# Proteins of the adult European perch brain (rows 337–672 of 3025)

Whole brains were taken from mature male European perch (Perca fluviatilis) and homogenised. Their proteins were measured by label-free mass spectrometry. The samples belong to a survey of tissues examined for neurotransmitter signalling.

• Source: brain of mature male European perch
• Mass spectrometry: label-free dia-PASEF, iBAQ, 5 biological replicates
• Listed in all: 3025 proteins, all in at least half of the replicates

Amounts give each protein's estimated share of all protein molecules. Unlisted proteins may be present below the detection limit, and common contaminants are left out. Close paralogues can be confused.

| rank | id | name | abundance (ppm) | found in |
| --- | --- | --- | --- | --- |
| 337 | A0A6A5EZ25 | SH3 domain-binding glutamic acid-rich-like protein | 310 | 5/5 |
| 338 | A0A6A5FCB7 | Cytochrome c oxidase subunit 4 | 310 | 5/5 |
| 339 | PFLUV_G00260320 | V-type proton ATPase subunit F | 310 | 5/5 |
| 340 | A0A6A5EMY5 | IF rod domain-containing protein | 310 | 5/5 |
| 341 | A0A484CNW3 | Ras-related C3 botulinum toxin substrate 1 | 310 | 5/5 |
| 342 | A0A6A5DQM9 | Glia maturation factor | 310 | 5/5 |
| 343 | A0A6A5E2L1 | Translation elongation factor IF5A C-terminal domain-containing protein | 300 | 5/5 |
| 344 | A0A6A5EPP7 | Tubulin-specific chaperone A | 300 | 5/5 |
| 345 | A0A6A5E371 | Neuroendocrine protein 7B2 | 300 | 5/5 |
| 346 | A0A484CNJ5 | Acidic leucine-rich nuclear phosphoprotein 32 family member | 300 | 5/5 |
| 347 | PFLUV_G00160990 | Lipocalin/cytosolic fatty-acid binding domain-containing protein | 300 | 5/5 |
| 348 | A0A6A5DTZ2 | NADH dehydrogenase [ubiquinone] 1 alpha subcomplex subunit 8 | 300 | 5/5 |
| 349 | A0A6A5F898 | Isocitrate dehydrogenase | 300 | 5/5 |
| 350 | A0A6A5FSD7 | Mitochondrial import inner membrane translocase subunit | 300 | 5/5 |
| 351 | A0A6A5FM27 | Tubulin beta chain | 290 | 5/5 |
| 352 | A0A6A5EP24 | HTH cro/C1-type domain-containing protein | 290 | 5/5 |
| 353 | A0A6A5ER00 | Succinate dehydrogenase [ubiquinone] iron-sulfur subunit, mitochondrial | 290 | 5/5 |
| 354 | EPR50_G00216240 | Glycerol-3-phosphate phosphatase | 290 | 5/5 |
| 355 | PFLUV_G00012520 | Proteasome subunit beta | 290 | 5/5 |
| 356 | EPR50_G00059240 | Brevican | 280 | 5/5 |
| 357 | A0A484DEB6 | NADH dehydrogenase [ubiquinone] iron-sulfur protein 4, mitochondrial | 280 | 5/5 |
| 358 | A0A484C8D6 | methylmalonate-semialdehyde dehydrogenase (CoA acylating) | 280 | 5/5 |
| 359 | A0A484CXY3 | Clathrin light chain | 280 | 5/5 |
| 360 | A0A6A5FS16 | Ubiquitin carboxyl-terminal hydrolase | 280 | 5/5 |
| 361 | A0A6A5FIL6 | LIM zinc-binding domain-containing protein | 280 | 5/5 |
| 362 | A0A6A5EP56 | Uncharacterized protein | 280 | 5/5 |
| 363 | A0A6A5E7G5 | SH3 domain-containing protein | 280 | 5/5 |
| 364 | PFLUV_G00088780 | CARD domain-containing protein | 270 | 4/5 |
| 365 | A0A484CN17 | Uncharacterized protein | 270 | 5/5 |
| 366 | A0A6A5DW77 | Microtubule-associated protein | 270 | 5/5 |
| 367 | EPR50_G00119800 | TCTP domain-containing protein | 270 | 5/5 |
| 368 | A0A6A5ET57 | Syntaxin-binding protein 1 | 270 | 5/5 |
| 369 | EPR50_G00200790 | Proteasome subunit alpha type | 260 | 4/5 |
| 370 | A0A6A5FJT6 | Actin-related protein 2/3 complex subunit 4 | 260 | 4/5 |
| 371 | A0A6A5FCE9 | Calretinin | 260 | 5/5 |
| 372 | A0A6A5F092 | Ig-like domain-containing protein | 260 | 5/5 |
| 373 | A0A6A5DV44 | Membrane-associated progesterone receptor component 1 | 260 | 5/5 |
| 374 | A0A484CD66 | inositol-3-phosphate synthase | 250 | 5/5 |
| 375 | A0A6A5DVG3 | Stress-induced-phosphoprotein 1 | 250 | 5/5 |
| 376 | PFLUV_G00206130 | Proteasome subunit beta | 250 | 4/5 |
| 377 | A0A6A5EIH0 | Cobalamin adenosyltransferase-like domain-containing protein | 240 | 5/5 |
| 378 | EPR50_G00046380 | IF rod domain-containing protein | 240 | 5/5 |
| 379 | PFLUV_G00018100 | Mitochondrial import inner membrane translocase subunit | 240 | 5/5 |
| 380 | A0A484CAE1 | RRM domain-containing protein | 240 | 5/5 |
| 381 | A0A6A5FL53 | Actin-associated protein FAM107A | 240 | 5/5 |
| 382 | A0A6A5FN22 | NSFL1 cofactor p47 | 240 | 5/5 |
| 383 | A0A6A5EMF7 | SH3 domain-containing protein | 240 | 5/5 |
| 384 | A0A484CSN8 | Biotinidase | 240 | 5/5 |
| 385 | A0A484DL46 | Protein CutA homolog | 230 | 4/5 |
| 386 | A0A6A5ES81 | Dehydrogenase/reductase SDR family member 11 | 230 | 5/5 |
| 387 | A0A6A5FIS3 | Uncharacterized protein | 230 | 5/5 |
| 388 | PFLUV_G00077140 | Serpin domain-containing protein | 220 | 5/5 |
| 389 | A0A484CDS0 | 78 kDa glucose-regulated protein | 220 | 5/5 |
| 390 | A0A484CWW5 | Septin | 220 | 5/5 |
| 391 | A0A6A5F0N9 | Proteasome subunit beta | 220 | 5/5 |
| 392 | PFLUV_G00077090 | Serpin domain-containing protein | 220 | 5/5 |
| 393 | A0A6A5FKX7 | Dehydrogenase/reductase SDR family member 11 | 220 | 4/5 |
| 394 | A0A6A5EFU1 | lysozyme | 220 | 5/5 |
| 395 | A0A6A5EUX4 | NADH dehydrogenase 1 alpha subcomplex subunit 4 | 210 | 5/5 |
| 396 | A0A6A5F3Q2 | NADH dehydrogenase [ubiquinone] 1 alpha subcomplex subunit 7 | 210 | 5/5 |
| 397 | A0A6A5FNN6 | NADH dehydrogenase [ubiquinone] iron-sulfur protein 3, mitochondrial | 210 | 5/5 |
| 398 | A0A6A5FFW6 | SH3 domain-containing protein | 210 | 5/5 |
| 399 | PFLUV_G00259710 | ACB domain-containing protein | 210 | 5/5 |
| 400 | A0A6A5ECH6 | Peptidyl-prolyl cis-trans isomerase | 210 | 5/5 |
| 401 | A0A6A5EET4 | 3-hydroxyisobutyrate dehydrogenase | 210 | 5/5 |
| 402 | PFLUV_G00034390 | Tropomyosin alpha-1 chain | 210 | 5/5 |
| 403 | A0A6A5E8X6 | Cystatin kininogen-type domain-containing protein | 210 | 5/5 |
| 404 | A0A6A5E682 | Short/branched chain specific acyl-CoA dehydrogenase, mitochondrial | 210 | 5/5 |
| 405 | A0A6A5ENA1 | Phosphoglycerate mutase | 210 | 5/5 |
| 406 | A0A6A5FSQ8 | NADH dehydrogenase [ubiquinone] iron-sulfur protein 8, mitochondrial | 200 | 5/5 |
| 407 | A0A6A5EQT9 | Chromo domain-containing protein | 200 | 5/5 |
| 408 | A0A484CHV6 | Amidohydrolase-related domain-containing protein | 200 | 5/5 |
| 409 | A0A6A5EWQ7 | hydroxymethylbilane synthase | 200 | 5/5 |
| 410 | A0A6A5FED4 | S-formylglutathione hydrolase | 200 | 5/5 |
| 411 | A0A6A5ENP6 | NIF system FeS cluster assembly NifU N-terminal domain-containing protein | 200 | 5/5 |
| 412 | A0A484CL35 | RRM domain-containing protein | 200 | 5/5 |
| 413 | A0A484CP70 | Neural cell adhesion molecule 1a | 200 | 5/5 |
| 414 | EPR50_G00212370 | PPM-type phosphatase domain-containing protein | 200 | 5/5 |
| 415 | A0A6A5ETJ9 | Prefoldin subunit 6 | 200 | 5/5 |
| 416 | PFLUV_G00226050 | Thioredoxin-dependent peroxide reductase, mitochondrial | 200 | 5/5 |
| 417 | A0A484D2V8 | Cadherin domain-containing protein | 200 | 5/5 |
| 418 | A0A6A5FMN4 | PABS domain-containing protein | 190 | 4/5 |
| 419 | A0A6A5DVH5 | Cystatin domain-containing protein | 190 | 5/5 |
| 420 | A0A6A5EQB6 | Phosphoglycerate kinase | 190 | 5/5 |
| 421 | PFLUV_G00114150 | Lamin B2 | 190 | 5/5 |
| 422 | A0A6A5E0S2 | Glyceraldehyde-3-phosphate dehydrogenase | 190 | 5/5 |
| 423 | A0A6A5F865 | Calumenin-b | 190 | 4/5 |
| 424 | A0A6A5EC38 | peptidylprolyl isomerase | 190 | 5/5 |
| 425 | A0A6A5FMT5 | Transketolase | 190 | 5/5 |
| 426 | A0A6A5F0D6 | NADH dehydrogenase [ubiquinone] 1 beta subcomplex subunit 7 | 190 | 5/5 |
| 427 | EPR50_G00203770 | Dihydrolipoyllysine-residue succinyltransferase component of 2-oxoglutarate dehydrogenase complex, mitochondrial | 190 | 5/5 |
| 428 | PFLUV_G00266590 | Nudix hydrolase domain-containing protein | 190 | 5/5 |
| 429 | A0A6A5DSR3 | LRRCT domain-containing protein | 190 | 5/5 |
| 430 | A0A484DR90 | Protein lin-7 homolog | 190 | 5/5 |
| 431 | A0A6A5DTM8 | Protein SET | 180 | 5/5 |
| 432 | A0A6A5EIX5 | Hyaluronan-binding protein 2 | 180 | 5/5 |
| 433 | A0A6A5DZ71 | Protein FAM162B | 180 | 5/5 |
| 434 | A0A6A5F9X6 | Sodium/potassium-transporting ATPase subunit beta | 180 | 5/5 |
| 435 | A0A6A5E6V7 | Macrophage migration inhibitory factor | 180 | 5/5 |
| 436 | A0A6A5FNP8 | Ragulator complex protein LAMTOR1 | 180 | 5/5 |
| 437 | A0A6A5EKQ1 | Dihydrolipoyllysine-residue succinyltransferase component of 2-oxoglutarate dehydrogenase complex, mitochondrial | 180 | 4/5 |
| 438 | A0A6A5EGY5 | Protein CDV3 homolog | 180 | 5/5 |
| 439 | A0A6A5F811 | ADF-H domain-containing protein | 180 | 5/5 |
| 440 | PFLUV_G00196000 | creatine kinase | 180 | 5/5 |
| 441 | PFLUV_G00006060 | Anaphylatoxin-like domain-containing protein | 180 | 5/5 |
| 442 | A0A484D8N3 | Kelch domain-containing protein 8B | 180 | 5/5 |
| 443 | A0A6A5E0F4 | UBC core domain-containing protein | 180 | 3/5 |
| 444 | EPR50_G00083890 | Guanine nucleotide-binding protein G(O) subunit alpha | 180 | 5/5 |
| 445 | A0A484CE33 | Myristoylated alanine-rich C-kinase substrate | 170 | 5/5 |
| 446 | A0A6A5FC78 | Cytochrome b-c1 complex subunit Rieske, mitochondrial | 170 | 5/5 |
| 447 | A0A6A5FFR9 | Cytochrome c oxidase subunit | 170 | 5/5 |
| 448 | A0A6A5FG51 | EF-hand domain-containing protein | 170 | 5/5 |
| 449 | A0A6A5EFQ9 | Hsp90 co-chaperone Cdc37 | 170 | 5/5 |
| 450 | PFLUV_G00159390 | Uncharacterized protein | 170 | 5/5 |
| 451 | A0A6A5E7K9 | Phosphotyrosine protein phosphatase I domain-containing protein | 170 | 5/5 |
| 452 | PFLUV_G00063920 | Proprotein convertase subtilisin/kexin type 1 inhibitor, like | 170 | 5/5 |
| 453 | A0A6A5FLI3 | Aspartate aminotransferase | 170 | 5/5 |
| 454 | A0A6A5FJ01 | Sarcolemma associated protein b | 170 | 5/5 |
| 455 | A0A6A5EZG8 | Ras-related protein Rab-1A | 170 | 5/5 |
| 456 | A0A6A5EBH6 | Catalase | 170 | 5/5 |
| 457 | A0A6A5FLF4 | Enoyl CoA hydratase 1, peroxisomal | 170 | 5/5 |
| 458 | EPR50_G00006570 | Tropomyosin alpha-1 chain | 160 | 5/5 |
| 459 | A0A6A5EZC3 | Nucleobindin-1 | 160 | 5/5 |
| 460 | A0A6A5DRL8 | Carbonyl reductase 1 | 160 | 5/5 |
| 461 | A0A484DLZ5 | Succinate--CoA ligase | 160 | 5/5 |
| 462 | A0A6A5FKQ1 | Pyruvate dehydrogenase E1 component subunit beta | 160 | 5/5 |
| 463 | A0A484CQR4 | Proteasome subunit beta | 160 | 5/5 |
| 464 | EPR50_G00156790 | Parvalbumin | 160 | 4/5 |
| 465 | A0A6A5DMZ9 | Ribose-phosphate pyrophosphokinase N-terminal domain-containing protein | 160 | 5/5 |
| 466 | A0A484CAQ3 | PDZ and LIM domain protein 1 | 160 | 5/5 |
| 467 | A0A6A5DWZ1 | Peptidase M16 N-terminal domain-containing protein | 160 | 5/5 |
| 468 | A0A6A5E022 | 2-iminobutanoate/2-iminopropanoate deaminase | 160 | 5/5 |
| 469 | A0A6A5ERA9 | Tumor protein D52 | 150 | 4/5 |
| 470 | A0A6A5FNQ8 | Ras-related protein Rab-11A | 150 | 5/5 |
| 471 | PFLUV_G00026560 | Cadherin domain-containing protein | 150 | 5/5 |
| 472 | PFLUV_G00157250 | Protein S100 | 150 | 5/5 |
| 473 | A0A6A5EFD1 | Complement factor I | 150 | 5/5 |
| 474 | A0A6A5FJ09 | Protein tweety homolog | 150 | 5/5 |
| 475 | PFLUV_G00079540 | Aldehyde dehydrogenase, mitochondrial | 150 | 5/5 |
| 476 | AK2 | Adenylate kinase 2, mitochondrial | 150 | 5/5 |
| 477 | PFLUV_G00201300 | Prion protein b | 150 | 5/5 |
| 478 | A0A6A5EKV0 | Ubiquilin 4 | 150 | 5/5 |
| 479 | EPR50_G00021690 | Palmitoyltransferase | 150 | 5/5 |
| 480 | A0A6A5EG37 | Ig-like domain-containing protein | 150 | 5/5 |
| 481 | A0A484C310 | Isocitrate dehydrogenase | 150 | 5/5 |
| 482 | A0A6A5EJQ3 | Sodium/potassium-transporting ATPase subunit beta | 140 | 5/5 |
| 483 | A0A484D0N7 | Cystatin fetuin-B-type domain-containing protein | 140 | 5/5 |
| 484 | A0A6A5E2Z2 | Amidohydrolase-related domain-containing protein | 140 | 5/5 |
| 485 | A0A6A5F4Z6 | Nicastrin | 140 | 5/5 |
| 486 | A0A6A5E6Z2 | ribose-5-phosphate isomerase | 140 | 4/5 |
| 487 | A0A484C365 | Na(+)/H(+) exchange regulatory cofactor NHE-RF1 | 140 | 5/5 |
| 488 | PFLUV_G00268160 | Ig-like domain-containing protein | 140 | 4/5 |
| 489 | PFLUV_G00008490 | OCIA domain-containing protein 1 | 140 | 5/5 |
| 490 | A0A6A5EWE5 | creatine kinase | 140 | 5/5 |
| 491 | A0A6A5FSC3 | Secernin-2 | 140 | 5/5 |
| 492 | A0A6A5FFB6 | CHCH domain-containing protein | 140 | 5/5 |
| 493 | PFLUV_G00224770 | Prosaposin | 140 | 5/5 |
| 494 | A0A6A5EB36 | Annexin | 140 | 5/5 |
| 495 | A0A6A5ENZ6 | U2A'/phosphoprotein 32 family A C-terminal domain-containing protein | 130 | 5/5 |
| 496 | A0A6A5FCV6 | Serine hydroxymethyltransferase | 130 | 5/5 |
| 497 | A0A484DKL5 | Beta-actin | 130 | 5/5 |
| 498 | A0A484DF37 | Ubiquitin-like domain-containing protein | 130 | 5/5 |
| 499 | PFLUV_G00092280 | Methanethiol oxidase | 130 | 5/5 |
| 500 | A0A6A5ERP1 | 14-3-3 domain-containing protein | 130 | 4/5 |
| 501 | A0A6A5EWY1 | NADH dehydrogenase 1 subunit c2 | 130 | 5/5 |
| 502 | EPR50_G00207930 | Galectin | 130 | 5/5 |
| 503 | A0A6A5DYQ6 | EF-hand domain-containing protein | 130 | 5/5 |
| 504 | EPR50_G00201070 | Glycosyl hydrolase family 13 catalytic domain-containing protein | 120 | 5/5 |
| 505 | A0A484CM84 | Ig-like domain-containing protein | 120 | 5/5 |
| 506 | A0A6A5EEV0 | Small nuclear ribonucleoprotein Sm D3 | 120 | 3/5 |
| 507 | PFLUV_G00219960 | Uncharacterized protein | 120 | 5/5 |
| 508 | A0A6A5DY81 | Protein NDRG2 | 120 | 5/5 |
| 509 | A0A6A5ESE8 | Neuron-specific calcium-binding protein hippocalcin | 120 | 5/5 |
| 510 | EPR50_G00094740 | PurE domain-containing protein | 120 | 5/5 |
| 511 | A0A484DBZ0 | Mitochondrial ribosomal protein S36 | 120 | 5/5 |
| 512 | A0A484D993 | 2,4-dienoyl-CoA reductase [(3E)-enoyl-CoA-producing] | 120 | 5/5 |
| 513 | A0A484CUE4 | Purine nucleoside phosphorylase | 120 | 5/5 |
| 514 | PFLUV_G00066000 | Uncharacterized protein | 120 | 5/5 |
| 515 | A0A6A5EBN6 | Vesicle-fusing ATPase | 120 | 5/5 |
| 516 | A0A6A5E781 | 2Fe-2S ferredoxin-type domain-containing protein | 120 | 4/5 |
| 517 | A0A6A5ES58 | Proteasome subunit alpha type | 120 | 5/5 |
| 518 | A0A6A5E420 | small monomeric GTPase | 120 | 5/5 |
| 519 | A0A6A5FHQ1 | C-type lectin domain-containing protein | 120 | 4/5 |
| 520 | PFLUV_G00010270 | Uncharacterized protein | 110 | 5/5 |
| 521 | A0A6A5EFT3 | Voltage-dependent anion-selective channel protein 3 | 110 | 5/5 |
| 522 | A0A6A5FHB8 | HIT domain-containing protein | 110 | 5/5 |
| 523 | A0A6A5FQ73 | Apolipoprotein M | 110 | 5/5 |
| 524 | A0A6A5F411 | Glutathione reductase | 110 | 5/5 |
| 525 | A0A6A5DTZ3 | Ubiquitin-like-conjugating enzyme ATG3 | 110 | 5/5 |
| 526 | A0A484DCN0 | Activated RNA polymerase II transcriptional coactivator p15 | 110 | 4/5 |
| 527 | A0A6A5F8D3 | DEUBAD domain-containing protein | 110 | 5/5 |
| 528 | PFLUV_G00121660 | ATP synthase subunit O, mitochondrial | 110 | 5/5 |
| 529 | A0A6A5DQD9 | RRM domain-containing protein | 100 | 5/5 |
| 530 | A0A6A5FP30 | Prefoldin subunit 5 | 100 | 5/5 |
| 531 | A0A6A5FLB1 | RNA helicase | 100 | 5/5 |
| 532 | A0A6A5EN51 | LIM and SH3 domain protein 1 | 100 | 5/5 |
| 533 | A0A6A5FHC1 | Fumarylacetoacetase-like C-terminal domain-containing protein | 100 | 5/5 |
| 534 | PFLUV_G00120570 | G protein-regulated inducer of neurite outgrowth C-terminal domain-containing protein | 100 | 5/5 |
| 535 | PFLUV_G00131290 | Major facilitator superfamily (MFS) profile domain-containing protein | 100 | 5/5 |
| 536 | A0A6A5EKP4 | Catenin beta-1 | 100 | 5/5 |
| 537 | A0A484C256 | Charged multivesicular body protein 6 | 100 | 3/5 |
| 538 | A0A6A5EUY8 | NADH dehydrogenase [ubiquinone] 1 beta subcomplex subunit 10 | 100 | 5/5 |
| 539 | PFLUV_G00273650 | Ig-like domain-containing protein | 99 | 5/5 |
| 540 | A0A484CMT1 | ADF-H domain-containing protein | 99 | 5/5 |
| 541 | A0A6A5FP76 | F-actin-capping protein subunit beta | 99 | 5/5 |
| 542 | A0A6A5F1N0 | UEV domain-containing protein | 99 | 5/5 |
| 543 | PFLUV_G00234780 | Uncharacterized protein | 99 | 5/5 |
| 544 | A0A6A5ERT9 | Carboxymuconolactone decarboxylase-like domain-containing protein | 99 | 5/5 |
| 545 | A0A484DH51 | 2-oxoisovalerate dehydrogenase subunit alpha | 99 | 5/5 |
| 546 | A0A6A5E8E1 | K Homology domain-containing protein | 98 | 4/5 |
| 547 | A0A484C6K6 | Palmitoyl-protein thioesterase ABHD10, mitochondrial | 98 | 4/5 |
| 548 | PFLUV_G00154710 | Biotinidase | 98 | 5/5 |
| 549 | PFLUV_G00041060 | Calpastatin | 98 | 5/5 |
| 550 | A0A6A5EL92 | Sushi domain-containing protein | 98 | 5/5 |
| 551 | A0A484C164 | Phosphatidylinositol 5-phosphate 4-kinase type-2 alpha | 96 | 5/5 |
| 552 | A0A6A5FQT0 | Dehydrogenase/reductase SDR family member 6 | 95 | 5/5 |
| 553 | A0A6A5EAB5 | T-complex protein 1 subunit epsilon | 95 | 5/5 |
| 554 | A0A6A5EZT3 | 4-aminobutyrate aminotransferase, mitochondrial | 95 | 5/5 |
| 555 | PFLUV_G00054550 | Citrate synthase | 94 | 5/5 |
| 556 | A0A6A5FJN2 | MSP domain-containing protein | 94 | 5/5 |
| 557 | A0A6A5EXE8 | Folate receptor-like domain-containing protein | 94 | 5/5 |
| 558 | A0A6A5F4T4 | J domain-containing protein | 94 | 5/5 |
| 559 | A0A484CID0 | Voltage-dependent calcium channel gamma-2 subunit | 93 | 5/5 |
| 560 | PFLUV_G00273880 | Microtubule-associated protein | 93 | 5/5 |
| 561 | A0A6A5E1Z9 | Phospholipid scramblase | 92 | 5/5 |
| 562 | A0A6A5F020 | Apolipoprotein A-IV a | 92 | 5/5 |
| 563 | A0A6A5EDB8 | N-terminal EF-hand calcium-binding protein 2 | 92 | 5/5 |
| 564 | A0A6A5FAX9 | Hypoxanthine phosphoribosyltransferase | 92 | 5/5 |
| 565 | A0A6A5F4P1 | MAP2/Tau projection domain-containing protein | 90 | 5/5 |
| 566 | A0A6A5FS12 | Uncharacterized protein | 88 | 5/5 |
| 567 | A0A484CSV3 | HpcH/HpaI aldolase/citrate lyase domain-containing protein | 88 | 5/5 |
| 568 | A0A6A5FEC9 | Transaldolase | 88 | 5/5 |
| 569 | A0A6A5EAA2 | Nucleoplasmin core domain-containing protein | 88 | 5/5 |
| 570 | A0A6A5FGP0 | Hcy-binding domain-containing protein | 87 | 5/5 |
| 571 | A0A6A5DVJ4 | Uncharacterized protein | 87 | 4/5 |
| 572 | PFLUV_G00262960 | Synaptotagmin | 87 | 5/5 |
| 573 | A0A484CDZ9 | Hcy-binding domain-containing protein | 87 | 5/5 |
| 574 | A0A484CWI0 | Calnexin | 86 | 5/5 |
| 575 | A0A6A5E9S2 | L-fucose mutarotase | 86 | 5/5 |
| 576 | A0A6A5EKH9 | Parvalbumin | 86 | 5/5 |
| 577 | A0A6A5DN09 | EF-hand domain-containing protein | 85 | 5/5 |
| 578 | A0A6A5FIE8 | Ubiquilin 4 | 85 | 5/5 |
| 579 | A0A484D8M8 | Glyceraldehyde-3-phosphate dehydrogenase | 85 | 5/5 |
| 580 | A0A6A5FIG3 | Aspartate aminotransferase | 85 | 5/5 |
| 581 | A0A6A5EZ73 | BAG family molecular chaperone regulator 1 | 85 | 5/5 |
| 582 | A0A6A5EKH7 | SAM domain-containing protein | 84 | 5/5 |
| 583 | A0A6A5E741 | cAMP-dependent protein kinase type I-alpha regulatory subunit | 84 | 5/5 |
| 584 | PFLUV_G00018760 | Flj13639 | 84 | 5/5 |
| 585 | A0A6A5FCE2 | Nuclear transport factor 2 | 83 | 4/5 |
| 586 | PFLUV_G00183210 | Peptidase S1 domain-containing protein | 83 | 5/5 |
| 587 | PFLUV_G00145990 | Ig-like domain-containing protein | 83 | 5/5 |
| 588 | A0A6A5E155 | Small ribosomal subunit protein uS7 | 83 | 5/5 |
| 589 | A0A484CJE5 | Uncharacterized protein | 82 | 5/5 |
| 590 | A0A6A5EXW8 | Mitogen-activated protein kinase | 80 | 5/5 |
| 591 | A0A6A5FQ00 | Dynein light chain roadblock | 80 | 4/5 |
| 592 | A0A6A5F068 | PITH domain-containing protein | 80 | 5/5 |
| 593 | PFLUV_G00095520 | Microtubule-associated protein 1A | 79 | 5/5 |
| 594 | A0A6A5F7I7 | Multifunctional methyltransferase subunit TRM112-like protein | 79 | 4/5 |
| 595 | A0A6A5EUP1 | Fumarate hydratase, mitochondrial | 78 | 5/5 |
| 596 | A0A6A5FNJ8 | ASPIC/UnbV domain-containing protein | 77 | 5/5 |
| 597 | A0A6A5EL05 | Thioesterase domain-containing protein | 77 | 3/5 |
| 598 | A0A6A5EFX9 | Ig-like domain-containing protein | 77 | 5/5 |
| 599 | PFLUV_G00022060 | Ig-like domain-containing protein | 76 | 5/5 |
| 600 | A0A6A5FHB3 | Acyl-coenzyme A oxidase | 76 | 5/5 |
| 601 | PFLUV_G00068380 | Cilia- and flagella-associated protein 77 | 76 | 5/5 |
| 602 | PFLUV_G00126730 | Uncharacterized protein | 75 | 5/5 |
| 603 | EPR50_G00207280 | Amidohydrolase-related domain-containing protein | 75 | 5/5 |
| 604 | A0A484CUU6 | ATP-dependent (S)-NAD(P)H-hydrate dehydratase | 74 | 5/5 |
| 605 | A0A6A5DTU2 | Ras-related protein Rab-14 | 74 | 5/5 |
| 606 | A0A6A5ELW3 | UV excision repair protein RAD23 | 74 | 3/5 |
| 607 | A0A6A5FQS5 | Heme-binding protein soul5, like | 74 | 5/5 |
| 608 | A0A6A5DUZ7 | T-complex protein 1 subunit zeta | 74 | 4/5 |
| 609 | A0A6A5DT77 | Serpin domain-containing protein | 73 | 4/5 |
| 610 | A0A484DEK1 | K Homology domain-containing protein | 72 | 5/5 |
| 611 | A0A6A5E1G3 | Amyloid-beta A4 protein | 72 | 5/5 |
| 612 | EPR50_G00232530 | Uncharacterized protein | 71 | 5/5 |
| 613 | A0A6A5EGG1 | Thioredoxin domain-containing protein | 71 | 5/5 |
| 614 | A0A6A5FBI1 | Serine/threonine-protein phosphatase | 70 | 5/5 |
| 615 | A0A6A5E8Y6 | Aminotransferase class I/classII domain-containing protein | 70 | 4/5 |
| 616 | A0A6A5FCP1 | D-lactate dehydrogenase (cytochrome) | 69 | 5/5 |
| 617 | EPR50_G00239110 | WW domain-binding protein 4 | 69 | 5/5 |
| 618 | A0A6A5E3Y1 | Charged multivesicular body protein 5 | 68 | 5/5 |
| 619 | A0A6A5EPA6 | Prostaglandin reductase 1 | 68 | 3/5 |
| 620 | A0A6A5EDE1 | Vta1/callose synthase N-terminal domain-containing protein | 68 | 5/5 |
| 621 | EPR50_G00135210 | Carbonic anhydrase | 68 | 4/5 |
| 622 | PFLUV_G00174970 | Jupiter microtubule associated homolog 2 | 67 | 5/5 |
| 623 | PFLUV_G00105270 | Uncharacterized protein | 67 | 5/5 |
| 624 | PFLUV_G00048360 | Alkaline phosphatase | 66 | 5/5 |
| 625 | A0A6A5DUC2 | Versican core protein | 66 | 5/5 |
| 626 | A0A6A5E1Q7 | T-complex protein 1 subunit beta | 65 | 5/5 |
| 627 | A0A484DKU2 | SAP domain-containing protein | 65 | 5/5 |
| 628 | A0A6A5E728 | Glucagon / GIP / secretin / VIP family domain-containing protein | 64 | 5/5 |
| 629 | PFLUV_G00090240 | Cathepsin K | 64 | 5/5 |
| 630 | A0A6A5F950 | glycerophosphocholine cholinephosphodiesterase | 64 | 5/5 |
| 631 | PFLUV_G00121410 | Glyoxalase domain-containing protein 5 | 64 | 5/5 |
| 632 | A0A6A5FB99 | Phosphatidylethanolamine-binding protein 1 | 63 | 5/5 |
| 633 | A0A484DII4 | t-SNARE coiled-coil homology domain-containing protein | 63 | 5/5 |
| 634 | A0A6A5EGR0 | Acireductone dioxygenase | 63 | 4/5 |
| 635 | A0A6A5EBM1 | PX domain-containing protein | 63 | 5/5 |
| 636 | APIP | Methylthioribulose-1-phosphate dehydratase | 63 | 5/5 |
| 637 | A0A6A5E3I0 | Signal recognition particle 14 kDa protein | 63 | 5/5 |
| 638 | EPR50_G00104460 | GOLD domain-containing protein | 63 | 5/5 |
| 639 | A0A6A5ETD7 | UDENN domain-containing protein | 62 | 5/5 |
| 640 | A0A6A5FI29 | Apolipoprotein A-IV | 62 | 5/5 |
| 641 | PFLUV_G00247820 | Uncharacterized protein | 62 | 5/5 |
| 642 | A0A6A5EFQ4 | Adaptin ear-binding coat-associated protein 1 | 62 | 5/5 |
| 643 | A0A6A5E439 | Hyaluronan/mRNA-binding protein domain-containing protein | 62 | 4/5 |
| 644 | A0A6A5EDH9 | Long-chain specific acyl-CoA dehydrogenase, mitochondrial | 62 | 5/5 |
| 645 | A0A6A5FN34 | Pyridoxal phosphate homeostasis protein | 61 | 4/5 |
| 646 | A0A6A5ECT3 | Dynein light chain Tctex-type 1 | 60 | 4/5 |
| 647 | A0A6A5E3V7 | isopentenyl-diphosphate Delta-isomerase | 60 | 5/5 |
| 648 | A0A6A5ETZ7 | RRM domain-containing protein | 60 | 5/5 |
| 649 | A0A484CIZ6 | ENTH domain-containing protein | 59 | 5/5 |
| 650 | A0A484D459 | Glucose-6-phosphate isomerase | 59 | 5/5 |
| 651 | A0A6A5DWM6 | Enoyl reductase (ER) domain-containing protein | 59 | 4/5 |
| 652 | PFLUV_G00218440 | Uncharacterized protein | 59 | 5/5 |
| 653 | A0A6A5EH06 | PWWP domain-containing protein | 59 | 5/5 |
| 654 | A0A6A5DSC5 | Ras-related protein Rab-1A | 58 | 5/5 |
| 655 | A0A6A5F7N7 | Ubiquitin-conjugating enzyme E2 variant 2 | 58 | 3/5 |
| 656 | A0A484DK58 | T-complex protein 1 subunit gamma | 58 | 5/5 |
| 657 | PFLUV_G00149120 | Beta/gamma crystallin 'Greek key' domain-containing protein | 58 | 5/5 |
| 658 | A0A6A5F1M9 | Amine oxidase | 57 | 5/5 |
| 659 | PFLUV_G00089970 | Fucolectin tachylectin-4 pentraxin-1 domain-containing protein | 57 | 5/5 |
| 660 | A0A6A5EJ98 | Septin-type G domain-containing protein | 57 | 5/5 |
| 661 | A0A484DLX2 | NUDE domain-containing protein | 57 | 5/5 |
| 662 | A0A484D2T7 | BCL2 like 13 | 57 | 5/5 |
| 663 | A0A484CME9 | Ubiquitin-like domain-containing protein | 56 | 3/5 |
| 664 | EPR50_G00191860 | Homeobox domain-containing protein | 56 | 5/5 |
| 665 | EPR50_G00044500 | thioredoxin-disulfide reductase | 56 | 5/5 |
| 666 | A0A6A5DVM0 | Myosin regulatory light chain 2 smooth muscle isoform | 56 | 5/5 |
| 667 | A0A6A5EZ45 | Ig-like domain-containing protein | 56 | 5/5 |
| 668 | A0A6A5E119 | NIF3-like protein 1 | 55 | 5/5 |
| 669 | A0A6A5DT29 | Cytochrome c oxidase subunit 7A2, mitochondrial | 55 | 3/5 |
| 670 | A0A484CEP8 | Glutamine synthetase | 55 | 5/5 |
| 671 | A0A484DLC3 | P-type domain-containing protein | 54 | 5/5 |
| 672 | EPR50_G00138780 | Schwannomin interacting protein 1 C-terminal domain-containing protein | 54 | 5/5 |